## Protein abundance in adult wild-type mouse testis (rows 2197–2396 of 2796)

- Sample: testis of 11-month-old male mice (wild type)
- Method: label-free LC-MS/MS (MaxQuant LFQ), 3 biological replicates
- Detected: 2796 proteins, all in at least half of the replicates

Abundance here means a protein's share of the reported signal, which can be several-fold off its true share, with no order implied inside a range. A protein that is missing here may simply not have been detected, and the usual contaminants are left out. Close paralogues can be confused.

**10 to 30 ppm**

| gene | protein name |
| --- | --- |
| Abcf3 | ATP-binding cassette sub-family F member 3 |
| Acad10 | Acyl-CoA dehydrogenase family member 10 |
| Actl9 | Actin-like protein 9 |
| Actr10 | Actin-related protein 10 |
| Acy1 | Aminoacylase-1 |
| Agt | Angiotensinogen |
| Aip | AH receptor-interacting protein |
| Aldh5a1 | Succinate-semialdehyde dehydrogenase, mitochondrial |
| Ap1s1 | AP-1 complex subunit sigma-1A |
| Apool | MICOS complex subunit Mic27 |
| Arfgap3 | ADP-ribosylation factor GTPase-activating protein 3 |
| Arl8a | ADP-ribosylation factor-like protein 8A |
| Armc8 | Armadillo repeat-containing protein 8 |
| Aspscr1 | Tether containing UBX domain for GLUT4 |
| Atp13a1 | Endoplasmic reticulum transmembrane helix translocase |
| Atp2b1 | Plasma membrane calcium-transporting ATPase 1 |
| Atxn3 | Ataxin-3 |
| Babam2 | BRISC and BRCA1-A complex member 2 |
| Bin1 | Myc box-dependent-interacting protein 1 |
| Brat1 | Integrator complex assembly factor BRAT1 |
| Ca5b | Carbonic anhydrase 5B, mitochondrial |
| Cd2ap | CD2-associated protein |
| Cd47 | Leukocyte surface antigen CD47 |
| Cdc42bpb | Serine/threonine-protein kinase MRCK beta |
| Cep43 | Centrosomal protein 43 |
| Cimip2a | Ciliary microtubule inner protein 2A |
| Cisd2 | CDGSH iron-sulfur domain-containing protein 2 |
| Clip1 | CAP-Gly domain-containing linker protein 1 |
| Clpp | ATP-dependent Clp protease proteolytic subunit, mitochondrial |
| Clptm1 | Putative lipid scramblase CLPTM1 |
| Clptm1l | Lipid scramblase CLPTM1L |
| Clpx | ATP-dependent clpX-like chaperone, mitochondrial |
| Clybl | Citramalyl-CoA lyase, mitochondrial |
| Cnn3 | Calponin-3 |
| Cog7 | Conserved oligomeric Golgi complex subunit 7 |
| Coprs | Coordinator of PRMT5 and differentiation stimulator |
| Copz1 | Coatomer subunit zeta-1 |
| Cpsf1 | Cleavage and polyadenylation specificity factor subunit 1 |
| Cpsf7 | Cleavage and polyadenylation specificity factor subunit 7 |
| Cracd | Capping protein-inhibiting regulator of actin dynamics |
| Crkl | Crk-like protein |
| Crnkl1 | Crooked neck-like protein 1 |
| Cryzl2 | Quinone oxidoreductase-like protein 2 |
| Cstf2t | Cleavage stimulation factor subunit 2 tau variant |
| Ctsz | Cathepsin Z |
| Cwc15 | Spliceosome-associated protein CWC15 homolog |
| Cygb | Cytoglobin |
| Dab2 | Disabled homolog 2 |
| Dcaf7 | DDB1- and CUL4-associated factor 7 |
| Dctn4 | Dynactin subunit 4 |
| Dhdh | Trans-1,2-dihydrobenzene-1,2-diol dehydrogenase |
| Dhrs4 | Dehydrogenase/reductase SDR family member 4 |
| Dhx30 | ATP-dependent RNA helicase DHX30 |
| Dis3 | Exosome complex exonuclease RRP44 |
| Dnaaf10 | Dynein axonemal assembly factor 10 |
| Dnaaf9 | Dynein axonemal assembly factor 9 |
| Dnai1 | Dynein axonemal intermediate chain 1 |
| Dnajc24 | DnaJ homolog subfamily C member 24 |
| Dnph1 | 5-hydroxymethyl-dUMP N-hydrolase |
| Dpm1 | Dolichol-phosphate mannosyltransferase subunit 1 |
| Ebp | 3-beta-hydroxysteroid-Delta(8),Delta(7)-isomerase |
| Eif2s3x | Eukaryotic translation initiation factor 2 subunit 3, X-linked |
| Eml4 | Echinoderm microtubule-associated protein-like 4 |
| Eps15l1 | Epidermal growth factor receptor substrate 15-like 1 |
| Erap1 | Endoplasmic reticulum aminopeptidase 1 |
| Esyt1 | Extended synaptotagmin-1 |
| Exoc1 | Exocyst complex component 1 |
| FAM120A | Constitutive coactivator of PPAR-gamma-like protein 1 |
| Fam169a | Soluble lamin-associated protein of 75 kDa |
| Fank1 | Fibronectin type 3 and ankyrin repeat domains 1 protein |
| Fbxo21 | F-box only protein 21 |
| Fen1 | Flap endonuclease 1 |
| Fkbp9 | Peptidyl-prolyl cis-trans isomerase FKBP9 |
| Fn1 | Fibronectin |
| Frzb | Secreted frizzled-related protein 3 |
| Gaa | Lysosomal alpha-glucosidase |
| Galk2 | N-acetylgalactosamine kinase |
| Gapvd1 | GTPase-activating protein and VPS9 domain-containing protein 1 |
| Gas7 | Growth arrest-specific protein 7 |
| Gls | Glutaminase kidney isoform, mitochondrial |
| Gns | N-acetylglucosamine-6-sulfatase |
| Gopc | Golgi-associated PDZ and coiled-coil motif-containing protein |
| Gosr2 | Golgi SNAP receptor complex member 2 |
| Gtf2e2 | General transcription factor IIE subunit 2 |
| H1-0 | Histone H1.0 |
| H1-9 | Histone H1.9 |
| H6pd | GDH/6PGL endoplasmic bifunctional protein |
| Hsd17b7 | 3-keto-steroid reductase/17-beta-hydroxysteroid dehydrogenase 7 |
| Hsf5 | Heat shock factor protein 5 |
| Ift20 | Intraflagellar transport protein 20 homolog |
| Itm2b | Integral membrane protein 2B |
| Itpr1 | Inositol 1,4,5-trisphosphate-gated calcium channel ITPR1 |
| Jpt2 | Jupiter microtubule associated homolog 2 |
| Katnal1 | Katanin p60 ATPase-containing subunit A-like 1 |
| Kdm3a | Lysine-specific demethylase 3A |
| Kif27 | Kinesin-like protein KIF27 |
| Kyat3 | Kynurenine--oxoglutarate transaminase 3 |
| Lamtor5 | Ragulator complex protein LAMTOR5 |
| Ldhd | Probable D-lactate dehydrogenase, mitochondrial |
| Lhpp | Phospholysine phosphohistidine inorganic pyrophosphate phosphatase |
| Lrrc40 | Leucine-rich repeat-containing protein 40 |
| Lsm4 | U6 snRNA-associated Sm-like protein LSm4 |
| Man2b1 | Lysosomal alpha-mannosidase |
| Man2c1 | Alpha-mannosidase 2C1 |
| Maoa | Amine oxidase [flavin-containing] A |
| Maob | Amine oxidase [flavin-containing] B |
| Ment | Protein MENT |
| Mex3d | RNA-binding protein MEX3D |
| Mllt10 | Protein AF-10 |
| Mogs | Mannosyl-oligosaccharide glucosidase |
| Mrfap1 | MORF4 family-associated protein 1 |
| Mri1 | Methylthioribose-1-phosphate isomerase |
| Mt2 | Metallothionein-2 |
| Mtr | Methionine synthase |
| Myl6b | Myosin light chain 6B |
| Myo1d | Unconventional myosin-Id |
| Myo5a | Unconventional myosin-Va |
| Nceh1 | Neutral cholesterol ester hydrolase 1 |
| Nck1 | SH2/SH3 adapter protein Nck1 |
| Ndufa5 | NADH dehydrogenase [ubiquinone] 1 alpha subcomplex subunit 5 |
| Ndufb6 | NADH dehydrogenase [ubiquinone] 1 beta subcomplex subunit 6 |
| Ntpcr | Cancer-related nucleoside-triphosphatase homolog |
| Nudt18 | 8-oxo-dGDP phosphatase NUDT18 |
| Nxf1 | Nuclear RNA export factor 1 |
| Nxn | Nucleoredoxin |
| P4ha1 | Prolyl 4-hydroxylase subunit alpha-1 |
| Paip2 | Polyadenylate-binding protein-interacting protein 2 |
| Pbdc1 | Protein PBDC1 |
| Pck2 | Phosphoenolpyruvate carboxykinase [GTP], mitochondrial |
| Pdp1 | [Pyruvate dehydrogenase [acetyl-transferring]]-phosphatase 1, mitochondrial |
| Pdpr | Pyruvate dehydrogenase phosphatase regulatory subunit, mitochondrial |
| Pebp4 | Phosphatidylethanolamine-binding protein 4 |
| Pepd | Xaa-Pro dipeptidase |
| Pex19 | Peroxisomal biogenesis factor 19 |
| Pfdn5 | Prefoldin subunit 5 |
| Pigt | GPI-anchor transamidase component PIGT |
| Pip4k2c | Phosphatidylinositol 5-phosphate 4-kinase type-2 gamma |
| Plb1 | Phospholipase B1, membrane-associated |
| Pls3 | Plastin-3 |
| Pnkp | Bifunctional polynucleotide phosphatase/kinase |
| Poldip2 | Polymerase delta-interacting protein 2 |
| Polr2b | DNA-directed RNA polymerase II subunit RPB2 |
| Ppp1r12c | Protein phosphatase 1 regulatory subunit 12C |
| Ppp3r1 | Calcineurin subunit B type 1 |
| Ppp6r1 | Serine/threonine-protein phosphatase 6 regulatory subunit 1 |
| Prkar2b | cAMP-dependent protein kinase type II-beta regulatory subunit |
| Psmf1 | Proteasome inhibitor PI31 subunit |
| Pwwp3a | PWWP domain-containing DNA repair factor 3A |
| Pygm | Glycogen phosphorylase, muscle form |
| Rab5b | Ras-related protein Rab-5B |
| Rcc1 | Regulator of chromosome condensation |
| Rcn1 | Reticulocalbin-1 |
| Rhot1 | Mitochondrial Rho GTPase 1 |
| Rnaset2b/Rnaset2a | Ribonuclease T2-B |
| Rock2 | Rho-associated protein kinase 2 |
| Rpa3 | Replication protein A 14 kDa subunit |
| Rpl37a | Large ribosomal subunit protein eL43 |
| Rsph3b/Rsph3a | Radial spoke head protein 3 homolog B |
| Saal1 | Protein SAAL1 |
| Scrib | Protein scribble homolog |
| Sephs1 | Selenide, water dikinase 1 |
| Septin11 | Septin-11 |
| Sltm | SAFB-like transcription modulator |
| Smarce1 | SWI/SNF-related matrix-associated actin-dependent regulator of chromatin subfamily E member 1 |
| Snrpb2 | U2 small nuclear ribonucleoprotein B'' |
| Snx12 | Sorting nexin-12 |
| Spag6 | Sperm-associated antigen 6 |
| Srm | Spermidine synthase |
| Stat4 | Signal transducer and activator of transcription 4 |
| Stk11 | Serine/threonine-protein kinase STK11 |
| Stxbp1 | Syntaxin-binding protein 1 |
| Sult1a1 | Sulfotransferase 1A1 |
| Sun3 | SUN domain-containing protein 3 |
| Suox | Sulfite oxidase, mitochondrial |
| Surf4 | Surfeit locus protein 4 |
| Swi5 | DNA repair protein SWI5 homolog |
| Syce2 | Synaptonemal complex central element protein 2 |
| Thnsl2 | Threonine synthase-like 2 |
| Tpd52l1 | Tumor protein D53 |
| Tra2a | Transformer-2 protein homolog alpha |
| Ttc38 | Tetratricopeptide repeat protein 38 |
| Tubg1/Tubg2 | Tubulin gamma-1 chain |
| Txnrd2 | Thioredoxin reductase 2, mitochondrial |
| U2surp | U2 snRNP-associated SURP motif-containing protein |
| Ube2g2 | Ubiquitin-conjugating enzyme E2 G2 |
| Ube2z | Ubiquitin-conjugating enzyme E2 Z |
| Ubl4a | Ubiquitin-like protein 4A |
| Ufc1 | Ubiquitin-fold modifier-conjugating enzyme 1 |
| Unc119 | Protein unc-119 homolog A |
| Urod | Uroporphyrinogen decarboxylase |
| Usp39 | Ubiquitin carboxyl-terminal hydrolase 39 |
| Vamp8 | Vesicle-associated membrane protein 8 |
| Vps26b | Vacuolar protein sorting-associated protein 26B |
| Vsig1 | V-set and immunoglobulin domain-containing protein 1 |
| Vti1b | Vesicle transport through interaction with t-SNAREs homolog 1B |
| Xrcc4 | DNA repair protein XRCC4 |
| Xrcc5 | X-ray repair cross-complementing protein 5 |
| Ythdc2 | 3'-5' RNA helicase YTHDC2 |
| Zpbp2 | Zona pellucida-binding protein 2 |
| Zpr1 | Zinc finger protein ZPR1 |